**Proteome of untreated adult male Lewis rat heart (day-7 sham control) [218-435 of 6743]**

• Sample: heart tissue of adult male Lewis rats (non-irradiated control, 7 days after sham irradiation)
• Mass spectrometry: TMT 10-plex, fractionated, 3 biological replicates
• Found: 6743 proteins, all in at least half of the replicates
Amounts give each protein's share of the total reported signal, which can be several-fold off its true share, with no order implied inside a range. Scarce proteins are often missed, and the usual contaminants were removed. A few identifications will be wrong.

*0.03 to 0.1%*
Ablim1; Acacb; Acad9; Aco1; Acot2; Acsf2; Acss1; Actn1; Ak1; Ak2; Akr1b1; Aldh4a1; Aldh5a1; Aldh9a1; Ank2; Ank3; Anxa11; Anxa3; Apoa1; Apool; Atad3a; Atp1a2; Atp1b1; Atp5f1e; Atp5mf; Bag3; Bcam; Bcat2; Bckdha.
Bdh1; Bsg; Bzw2; C4a; Calm3; Calr; Cap2; Capzb; Cavin2; Cct2; Cct3; Cct4; Cct5; Cct7; Cct8; Cd36; Cdh13; Cisd1; Ckb; Clip1; Cluh; Coq8a; Cox7a2; Csrp3; Dbt; Dcn; Ddb1; Ddx1; Ddx3x.
Decr1; Dnaja4; Dnm1l; Dsg2; Eci2; Eea1; Ehd2; Ehd4; Eif3a; Eif4g1; Eprs; Etl4; Fabp4; Fam162a; Fermt2; Fga; Fgb; Fgg; Flnb; Gc; Gdi2; Gfm1; Gstk1; Gstm2; Gys1; H2ac25; Hba-a1; Hdlbp; Hist1h1d.
Hk2; Hnrnpa2b1; Hnrnpk; Hnrnpm; Hnrnpu; Hp; Hpx; Hrc; Hsd17b10; Hsdl2; Hsp90b1; Hspe1; Iars2; Idh3B; Iqgap1; Itgb1; Jph2; Kif5b; Ktn1; Lama4; Lgals1; Lmnb1; Lmo7; LOC100912599; LOC689064; Lonp1; Lum; Map1a; Mccc1.
Mccc2; Me3; Mfn1; Mtch2; Mut; Mvp; Myh3; Ncl; Ndrg2; Ndufa12; Ndufa2; Ndufa5; Ndufa6; Ndufa7; Ndufa8; Ndufab1; Ndufb3; Ndufb5; Ndufb6; Ndufb8; Ndufb9; Ndufs4; Nexn; Nid2; Npepps; Nrap; P4hb; Pabpc4; Park7.
Pc; Pccb; Pcmt1; Pdhx; Pdia3; Pdk1; Pdk2; Pgm5; Phb1; Plg; Ppia; Ppp1r12a; Ppp2r1a; Prdx1l1; Prdx6; Prkar1a; Q63580 (Titin); Q6TXE7 (Growth hormone-regulated TBC protein 1); Rab11b; Rab1A; RGD1310159; Rock2; Rpl3l; Rpl4; Rpl5; Rpl6; Rplp0; Rpn1; Rps27a.
Rps3; Rps3a; Rrbp1; Samm50; Selenbp1; Serbp1; Serpina1; Serpina3l; Serpinc1; Serpinh1; Slc16a1; Slc25a13; Slc25a5; Slmap; Smyd1; Sntb1; Sod1; Sorbs2; Spta1; Stip1; Suclg1; Svil; Synpo2; Synpo2l; Tgm2; Timm44; Tjp1; Tmod1; Tomm70.
Tpi1; Tpp2; Tpr; Trap1; Uba1; Ubr4; Ugp2; Unc45b; Uqcrq; Usp9x; Utrn; Vapa; Vars1; Wdr1; Ywhag.